**Escherichia coli cpdB, 2',3'-cyclic-nucleotide 2'-phosphodiesterase/3'-nucleotidase**

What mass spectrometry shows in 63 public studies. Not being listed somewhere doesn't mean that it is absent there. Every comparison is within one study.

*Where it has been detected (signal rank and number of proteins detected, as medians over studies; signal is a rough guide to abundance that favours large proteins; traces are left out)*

* cultured cells (Escherichia coli with Piromyces finnis)	no. 320 of 1600 (1 study)
* cultured cells (Escherichia coli with Escherichia virus T7)	no. 510 of 2700 (1 study)
* cultured cells	no. 570 of 1700 (54 studies, middle half 380 to 790)
* biofilm	no. 830 of 2100 (2 studies)
* adhered cells	no. 660 of 1000 (1 study)
* cultured cells (Escherichia coli with Escherichia phage hildybeyeler)	no. 1100 of 2400 (1 study)

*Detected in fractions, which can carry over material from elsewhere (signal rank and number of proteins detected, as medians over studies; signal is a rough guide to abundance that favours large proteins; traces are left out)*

* cultured cells, cell surface	no. 130 of 700 (1 study)
* cultured cells, insoluble fraction	no. 620 of 2100 (1 study)

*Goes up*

* engineered formatotrophic Escherichia coli K4 strains carrying the mevalonate pathway plasmid; evolved K4Me1 vs K4e parental strain, during mevalonate production: 2.5× (n=4)
* engineered formatotrophic Escherichia coli K4 strains carrying the mevalonate pathway plasmid; evolved K4Me2 vs K4e parental strain, during mevalonate production: 3.6× (n=4)
* engineered formatotrophic Escherichia coli K4 strains; evolved K4Me1 vs K4e parental strain: 2.8× (n=3)
* engineered formatotrophic Escherichia coli K4 strains; evolved K4Me2 vs K4e parental strain: 3.3× (n=3)

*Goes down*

* Escherichia coli cells; pta mutant vs wild type: 1.8× (n=3)
* Escherichia coli K12 cells recovered from titanium discs after 24 h; nanopillar surface NW-850-5 vs smooth titanium control surface: 1.4× (n=3)
* Escherichia coli K-12 cells growing in LB; 90 min outgrowth vs stationary phase (0 min): 5.1× (n=2)
* Escherichia coli ATCC 25922 grown to early stationary phase in Mueller-Hinton broth; nitroxoline-resistant mutant M1 vs wild type: 1.6× (n=4)
* Escherichia coli ATCC 25922 grown to early stationary phase in Mueller-Hinton broth; nitroxoline-resistant mutant M7 vs wild type: 1.6× (n=4)
* Escherichia coli ATCC 25922 grown to early stationary phase in Mueller-Hinton broth; nitroxoline-resistant mutant M10 vs wild type: 3.1× (n=4)
* Escherichia coli K-12 MG1655 cultures; lon E240K suppressor vs rnpA49 parent, both at 30 C: 1.5× (n=2)
* Escherichia coli K-12 MG1655 cultures; lon E240K suppressor vs rnpA49 parent, both at 40 C: 1.3× (n=2)
* Escherichia coli clinical isolate FI14 cultures in LB medium; recA deletion vs wild type, both treated with ciprofloxacin: 1.8× (n=6)
* Escherichia coli BW25113 cells grown anaerobically in LB with nitrate; 2,2'-dipyridyl (iron chelation) vs no chelator, in tusA deletion: 1.7× (n=3)
* Escherichia coli ATCC 25922 cells grown in LB to early stationary phase; corramycin (0.125x MIC) vs DMSO: 1.7× (n=4)

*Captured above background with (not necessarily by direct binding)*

* streptavidin pull-downs from wild-type Escherichia coli cell lysate; Ap3A photoaffinity probe with UV vs beads only: quantified only in Ap3A probe (n=3)
* streptavidin pull-downs from wild-type Escherichia coli cell lysate; Ap3A photoaffinity probe vs control compound con-1: quantified only in Ap3A probe (n=3)
* streptavidin pull-downs from wild-type Escherichia coli cell lysate; Ap3A photoaffinity probe with UV vs without UV: 260× (n=3)
* streptavidin pull-downs from wild-type Escherichia coli cell lysate; Ap3A photoaffinity probe vs probe with excess unlabeled Ap3A competitor: 110× (n=3)